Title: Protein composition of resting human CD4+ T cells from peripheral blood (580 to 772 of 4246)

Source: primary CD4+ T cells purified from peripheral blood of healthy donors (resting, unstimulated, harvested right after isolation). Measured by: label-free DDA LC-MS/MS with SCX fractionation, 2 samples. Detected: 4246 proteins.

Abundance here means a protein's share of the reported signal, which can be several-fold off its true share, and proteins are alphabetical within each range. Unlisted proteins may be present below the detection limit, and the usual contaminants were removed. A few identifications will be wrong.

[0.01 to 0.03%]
- 41_HUMANProtein4.1, Protein 4.1
- AB1IP_HUMANAmyloidbetaA4precursorprotein, Amyloid beta A4 precursor protein-binding family B member 1-interacting protein
- ABCE1_HUMANATP-bindingcassettesub-family, ATP-binding cassette sub-family E member 1
- ACAP1_HUMANArf-GAPwithcoiled-coil, Arf-GAP with coiled-coil, ANK repeat and PH domain-containing protein 1
- ACLY_HUMANATP-citratesynthase, ATP-citrate synthase
- ADDG_HUMANGamma-adducin, Gamma-adducin
- AIFM1_HUMANApoptosis-inducingfactor1, Apoptosis-inducing factor 1, mitochondrial
- ANM1_HUMANProteinarginineN-methyltransfe, Protein arginine N-methyltransferase 1
- ANR44_HUMANSerine/threonine-proteinphosp, Serine/threonine-protein phosphatase 6 regulatory ankyrin repeat subunit B
- AP2B1_HUMANAP-2complexsubunitbeta, AP-2 complex subunit beta
- ARF1_HUMANADP-ribosylationfactor1, ADP-ribosylation factor 1
- ATM_HUMANSerine-proteinkinaseATM, Serine-protein kinase ATM
- BCLF1_HUMANBcl-2-associatedtranscription, Bcl-2-associated transcription factor 1
- BIN1_HUMANMycbox-dependent-interactingpr, Myc box-dependent-interacting protein 1
- BIN2_HUMANBridgingintegrator2, Bridging integrator 2
- BOLA2_HUMANBolA-likeprotein2, BolA-like protein 2
- BUB3_HUMANMitoticcheckpointproteinBUB3, Mitotic checkpoint protein BUB3
- C1TC_HUMANC-1-tetrahydrofolatesynthase, C-1-tetrahydrofolate synthase, cytoplasmic
- CAPG_HUMANMacrophage-cappingprotein, Macrophage-capping protein
- Carabin
- Catalase
- CATD_HUMANCathepsinD, Cathepsin D
- CATG_HUMANCathepsinG, Cathepsin G
- CD3Z_HUMANT-cellsurfaceglycoproteinCD3ze, T-cell surface glycoprotein CD3 zeta chain
- CD44_HUMANCD44antigen, CD44 antigen
- CD6_HUMANT-celldifferentiationantigenCD6, T-cell differentiation antigen CD6
- CDC37_HUMANHsp90co-chaperoneCdc37, Hsp90 co-chaperone Cdc37
- CELF2_HUMANCUGBPElav-likefamilymember2, CUGBP Elav-like family member 2
- Copine-3
- COX5B_HUMANCytochromecoxidasesubunit5B, Cytochrome c oxidase subunit 5B, mitochondrial
- COX6C_HUMANCytochromecoxidasesubunit6C, Cytochrome c oxidase subunit 6C
- CPSF5_HUMANCleavageandpolyadenylationspe, Cleavage and polyadenylation specificity factor subunit 5
- CPSF6_HUMANCleavageandpolyadenylationspe, Cleavage and polyadenylation specificity factor subunit 6
- CSRP1_HUMANCysteineandglycine-richprotei, Cysteine and glycine-rich protein 1
- CX6B1_HUMANCytochromecoxidasesubunit6B1, Cytochrome c oxidase subunit 6B1
- DAZP1_HUMANDAZ-associatedprotein1, DAZ-associated protein 1
- DCTN1_HUMANDynactinsubunit1, Dynactin subunit 1
- DCTN2_HUMANDynactinsubunit2, Dynactin subunit 2
- DCXR_HUMANL-xylulosereductase, L-xylulose reductase
- DDX21_HUMANNucleolarRNAhelicase2, Nucleolar RNA helicase 2
- DDX46_HUMANProbableATP-dependentRNAhelic, Probable ATP-dependent RNA helicase DDX46
- DDX6_HUMANProbableATP-dependentRNAhelica, Probable ATP-dependent RNA helicase DDX6
- DOC10_HUMANDedicatorofcytokinesisprotein, Dedicator of cytokinesis protein 10
- DOC11_HUMANDedicatorofcytokinesisprotein, Dedicator of cytokinesis protein 11
- DOPD_HUMAND-dopachromedecarboxylase, D-dopachrome decarboxylase
- DPP3_HUMANDipeptidylpeptidase3, Dipeptidyl peptidase 3
- DYL2_HUMANDyneinlightchain2, Dynein light chain 2, cytoplasmic
- E7ENX8, Antigen peptide transporter 2
- ECHM_HUMANEnoyl-CoAhydratase, Enoyl-CoA hydratase, mitochondrial
- EIF3D_HUMANEukaryotictranslationinitiati, Eukaryotic translation initiation factor 3 subunit D
- EIF3F_HUMANEukaryotictranslationinitiati, Eukaryotic translation initiation factor 3 subunit F
- EIF3I_HUMANEukaryotictranslationinitiati, Eukaryotic translation initiation factor 3 subunit I
- EIF3L_HUMANEukaryotictranslationinitiati, Eukaryotic translation initiation factor 3 subunit L
- ERH_HUMANEnhancerofrudimentaryhomolog, Enhancer of rudimentary homolog
- ERP29_HUMANEndoplasmicreticulumresidentp, Endoplasmic reticulum resident protein 29
- ESYT2_HUMANExtendedsynaptotagmin-2, Extended synaptotagmin-2
- EWS_HUMANRNA-bindingproteinEWS, RNA-binding protein EWS
- Exportin-1
- FKBP5_HUMANPeptidyl-prolylcis-transisome, Peptidyl-prolyl cis-trans isomerase FKBP5
- FLII_HUMANProteinflightless-1homolog, Protein flightless-1 homolog
- FNBP1_HUMANFormin-bindingprotein1, Formin-binding protein 1
- FUMH_HUMANFumaratehydratase, Fumarate hydratase, mitochondrial
- Galectin-10
- GBB2_HUMANGuaninenucleotide-bindingprote, Guanine nucleotide-binding protein G(I)/G(S)/G(T) subunit beta-2
- GCN1_HUMANeIF-2-alphakinaseactivatorGCN1, eIF-2-alpha kinase activator GCN1
- GLRX1_HUMANGlutaredoxin-1, Glutaredoxin-1
- GLSK_HUMANGlutaminasekidneyisoform, Glutaminase kidney isoform, mitochondrial
- GNPI1_HUMANGlucosamine-6-phosphateisomer, Glucosamine-6-phosphate isomerase 1
- GPX4_HUMANPhospholipidhydroperoxidegluta, Phospholipid hydroperoxide glutathione peroxidase
- GRHPR_HUMANGlyoxylatereductase/hydroxypy, Glyoxylate reductase/hydroxypyruvate reductase
- H12_HUMANHistoneH1.2, Histone H1.2
- HCDH_HUMANHydroxyacyl-coenzymeAdehydroge, Hydroxyacyl-coenzyme A dehydrogenase, mitochondrial
- HDAC1_HUMANHistonedeacetylase1, Histone deacetylase 1
- HNRDL_HUMANHeterogeneousnuclearribonucle, Heterogeneous nuclear ribonucleoprotein D-like
- HNRH3_HUMANHeterogeneousnuclearribonucle, Heterogeneous nuclear ribonucleoprotein H3
- HS105_HUMANHeatshockprotein105kDa, Heat shock protein 105 kDa
- IDH3A_HUMANIsocitratedehydrogenase[NAD]s, Isocitrate dehydrogenase
- IF2B_HUMANEukaryotictranslationinitiatio, Eukaryotic translation initiation factor 2 subunit 2
- IF4A2_HUMANEukaryoticinitiationfactor4A-, Eukaryotic initiation factor 4A-II
- IF4B_HUMANEukaryotictranslationinitiatio, Eukaryotic translation initiation factor 4B
- IF4G1_HUMANEukaryotictranslationinitiati, Eukaryotic translation initiation factor 4 gamma 1
- IMDH2_HUMANInosine-5'-monophosphatedehyd, Inosine-5-monophosphate dehydrogenase 2
- Importin-5
- IPYR2_HUMANInorganicpyrophosphatase2, Inorganic pyrophosphatase 2, mitochondrial
- ITB2_HUMANIntegrinbeta-2, Integrin beta-2
- KAP0_HUMANcAMP-dependentproteinkinasetyp, cAMP-dependent protein kinase type I-alpha regulatory subunit
- KCAB2_HUMANVoltage-gatedpotassiumchannel, Voltage-gated potassium channel subunit beta-2
- KPCA_HUMANProteinkinaseCalphatype, Protein kinase C alpha type
- LCP2_HUMANLymphocytecytosolicprotein2, Lymphocyte cytosolic protein 2
- Leupaxin
- LIS1_HUMANPlatelet-activatingfactoracety, Platelet-activating factor acetylhydrolase IB subunit alpha
- LPPRC_HUMANLeucine-richPPRmotif-containi, Leucine-rich PPR motif-containing protein, mitochondrial
- LRC47_HUMANLeucine-richrepeat-containing, Leucine-rich repeat-containing protein 47
- M2OM_HUMANMitochondrial2-oxoglutarate/ma, Mitochondrial 2-oxoglutarate/malate carrier protein
- MAOM_HUMANNAD-dependentmalicenzyme, NAD-dependent malic enzyme, mitochondrial
- MAP4_HUMANMicrotubule-associatedprotein4, Microtubule-associated protein 4
- MTA2_HUMANMetastasis-associatedproteinMT, Metastasis-associated protein MTA2
- MYPT1_HUMANProteinphosphatase1regulatory, Protein phosphatase 1 regulatory subunit 12A
- NAGK_HUMANN-acetyl-D-glucosaminekinase, N-acetyl-D-glucosamine kinase
- NAMPT_HUMANNicotinamidephosphoribosyltra, Nicotinamide phosphoribosyltransferase
- NASP_HUMANNuclearautoantigenicspermprote, Nuclear autoantigenic sperm protein
- NDUA9_HUMANNADHdehydrogenase[ubiquinone], NADH dehydrogenase [ubiquinone] 1 alpha subcomplex subunit 9, mitochondrial
- NP1L1_HUMANNucleosomeassemblyprotein1-li, Nucleosome assembly protein 1-like 1
- NU205_HUMANNuclearporecomplexproteinNup2, Nuclear pore complex protein Nup205
- NUCB1_HUMANNucleobindin-1, Nucleobindin-1
- ODP2_HUMANDihydrolipoyllysine-residueace, Dihydrolipoyllysine-residue acetyltransferase component of pyruvate dehydrogenase complex, mitochondrial
- ODPA_HUMANPyruvatedehydrogenaseE1compone, Pyruvate dehydrogenase E1 component subunit alpha, somatic form, mitochondrial
- OPA1_HUMANDynamin-like120kDaprotein, Dynamin-like 120 kDa protein, mitochondrial
- PDIA6_HUMANProteindisulfide-isomeraseA6, Protein disulfide-isomerase A6
- PDS5A_HUMANSisterchromatidcohesionprotei, Sister chromatid cohesion protein PDS5 homolog A
- PDS5B_HUMANSisterchromatidcohesionprotei, Sister chromatid cohesion protein PDS5 homolog B
- PGM1_HUMANPhosphoglucomutase-1, Phosphoglucomutase-1
- PI42A_HUMANPhosphatidylinositol5-phospha, Phosphatidylinositol 5-phosphate 4-kinase type-2 alpha
- PIMT_HUMANProtein-L-isoaspartate(D-aspar, Protein-L-isoaspartate(D-aspartate) O-methyltransferase
- PIPNB_HUMANPhosphatidylinositoltransferp, Phosphatidylinositol transfer protein beta isoform
- PML_HUMANProteinPML, Protein PML
- PP1R7_HUMANProteinphosphatase1regulatory, Protein phosphatase 1 regulatory subunit 7
- PP2AA_HUMANSerine/threonine-proteinphosp, Serine/threonine-protein phosphatase 2A catalytic subunit alpha isoform
- PRG2_HUMANBonemarrowproteoglycan, Bone marrow proteoglycan
- PRS10_HUMAN26Sproteasomeregulatorysubuni, 26S proteasome regulatory subunit 10B
- PRS4_HUMAN26Sproteasomeregulatorysubunit, 26S proteasome regulatory subunit 4
- PRS6A_HUMAN26Sproteasomeregulatorysubuni, 26S proteasome regulatory subunit 6A
- PRS6B_HUMAN26Sproteasomeregulatorysubuni, 26S proteasome regulatory subunit 6B
- PSA2_HUMANProteasomesubunitalphatype-2, Proteasome subunit alpha type-2
- PSB10_HUMANProteasomesubunitbetatype-10, Proteasome subunit beta type-10
- PSB2_HUMANProteasomesubunitbetatype-2, Proteasome subunit beta type-2
- PSB9_HUMANProteasomesubunitbetatype-9, Proteasome subunit beta type-9
- PSD11_HUMAN26Sproteasomenon-ATPaseregula, 26S proteasome non-ATPase regulatory subunit 11
- PSD13_HUMAN26Sproteasomenon-ATPaseregula, 26S proteasome non-ATPase regulatory subunit 13
- PSMD6_HUMAN26Sproteasomenon-ATPaseregula, 26S proteasome non-ATPase regulatory subunit 6
- PUR8_HUMANAdenylosuccinatelyase, Adenylosuccinate lyase
- PURA_HUMANTranscriptionalactivatorprotei, Transcriptional activator protein Pur-alpha
- PYR1_HUMANCADprotein, CAD protein
- RAB14_HUMANRas-relatedproteinRab-14, Ras-related protein Rab-14
- RAB5C_HUMANRas-relatedproteinRab-5C, Ras-related protein Rab-5C
- RAB6A_HUMANRas-relatedproteinRab-6A, Ras-related protein Rab-6A
- RANG_HUMANRan-specificGTPase-activatingp, Ran-specific GTPase-activating protein
- RBM3_HUMANRNA-bindingprotein3, RNA-binding protein 3
- RBP2_HUMANE3SUMO-proteinligaseRanBP2, E3 SUMO-protein ligase RanBP2
- RFA3_HUMANReplicationproteinA14kDasubuni, Replication protein A 14 kDa subunit
- RGS10_HUMANRegulatorofG-proteinsignaling, Regulator of G-protein signaling 10
- RHG04_HUMANRhoGTPase-activatingprotein4, Rho GTPase-activating protein 4
- RL22_HUMAN60SribosomalproteinL22, 60S ribosomal protein L22
- RL36L_HUMAN60SribosomalproteinL36a-like, 60S ribosomal protein L36a-like
- RL38_HUMAN60SribosomalproteinL38, 60S ribosomal protein L38
- RUVB2_HUMANRuvB-like2, RuvB-like 2
- SAE1_HUMANSUMO-activatingenzymesubunit1, SUMO-activating enzyme subunit 1
- SARNP_HUMANSAPdomain-containingribonucle, SAP domain-containing ribonucleoprotein
- SASH3_HUMANSAMandSH3domain-containingpro, SAM and SH3 domain-containing protein 3
- SC22B_HUMANVesicle-traffickingproteinSEC, Vesicle-trafficking protein SEC22b
- SC31A_HUMANProteintransportproteinSec31A, Protein transport protein Sec31A
- SDHB_HUMANSuccinatedehydrogenase[ubiquin, Succinate dehydrogenase [ubiquinone] iron-sulfur subunit, mitochondrial
- SF3A3_HUMANSplicingfactor3Asubunit3, Splicing factor 3A subunit 3
- SMCA5_HUMANSWI/SNF-relatedmatrix-associa, SWI/SNF-related matrix-associated actin-dependent regulator of chromatin subfamily A member 5
- SMD1_HUMANSmallnuclearribonucleoproteinS, Small nuclear ribonucleoprotein Sm D1
- SMRC2_HUMANSWI/SNFcomplexsubunitSMARCC2, SWI/SNF complex subunit SMARCC2
- SNAA_HUMANAlpha-solubleNSFattachmentprot, Alpha-soluble NSF attachment protein
- SNRPA_HUMANU1smallnuclearribonucleoprote, U1 small nuclear ribonucleoprotein A
- SRRM2_HUMANSerine/argininerepetitivematr, Serine/arginine repetitive matrix protein 2
- SRSF4_HUMANSerine/arginine-richsplicingf, Serine/arginine-rich splicing factor 4
- STAT3_HUMANSignaltransducerandactivatoro, Signal transducer and activator of transcription 3
- SUCA_HUMANSuccinate--CoAligase[ADP/GDP-f, Succinate--CoA ligase
- SUMO2_HUMANSmallubiquitin-relatedmodifie, Small ubiquitin-related modifier 2
- SYAC_HUMANAlanine--tRNAligase, Alanine--tRNA ligase, cytoplasmic
- SYFB_HUMANPhenylalanine--tRNAligasebetas, Phenylalanine--tRNA ligase beta subunit
- SYHC_HUMANHistidine--tRNAligase, Histidine--tRNA ligase, cytoplasmic
- SYNC_HUMANAsparagine--tRNAligase, Asparagine--tRNA ligase, cytoplasmic
- SYVC_HUMANValine--tRNAligase, Valine--tRNA ligase
- SYYC_HUMANTyrosine--tRNAligase, Tyrosine--tRNA ligase, cytoplasmic
- TADBP_HUMANTARDNA-bindingprotein43, TAR DNA-binding protein 43
- TAP1_HUMANAntigenpeptidetransporter1, Antigen peptide transporter 1
- TCEA1_HUMANTranscriptionelongationfactor, Transcription elongation factor A protein 1
- TCOF_HUMANTreacleprotein, Treacle protein
- TCRG1_HUMANTranscriptionelongationregula, Transcription elongation regulator 1
- TFAM_HUMANTranscriptionfactorA, Transcription factor A, mitochondrial
- THIL_HUMANAcetyl-CoAacetyltransferase, Acetyl-CoA acetyltransferase, mitochondrial
- THIM_HUMAN3-ketoacyl-CoAthiolase, 3-ketoacyl-CoA thiolase, mitochondrial
- Thioredoxin
- THYN1_HUMANThymocytenuclearprotein1, Thymocyte nuclear protein 1
- TNPO1_HUMANTransportin-1, Transportin-1
- TOIP1_HUMANTorsin-1A-interactingprotein1, Torsin-1A-interacting protein 1
- TOP1_HUMANDNAtopoisomerase1, DNA topoisomerase 1
- TOP2B_HUMANDNAtopoisomerase2-beta, DNA topoisomerase 2-beta
- TPP2_HUMANTripeptidyl-peptidase2, Tripeptidyl-peptidase 2
- TSTD1_HUMANThiosulfate:glutathionesulfur, Thiosulfate:glutathione sulfurtransferase
- UGGG1_HUMANUDP-glucose:glycoproteingluco, UDP-glucose:glycoprotein glucosyltransferase 1
- VAV_HUMANProto-oncogenevav, Proto-oncogene vav
- VPS4B_HUMANVacuolarproteinsorting-associ, Vacuolar protein sorting-associated protein 4B
- WASP_HUMANWiskott-Aldrichsyndromeprotein, Wiskott-Aldrich syndrome protein
- WDR5_HUMANWDrepeat-containingprotein5, WD repeat-containing protein 5
- YBOX1_HUMANNuclease-sensitiveelement-bin, Nuclease-sensitive element-binding protein 1
- ZCCHV_HUMANZincfingerCCCH-typeantiviralp, Zinc finger CCCH-type antiviral protein 1
- Zyxin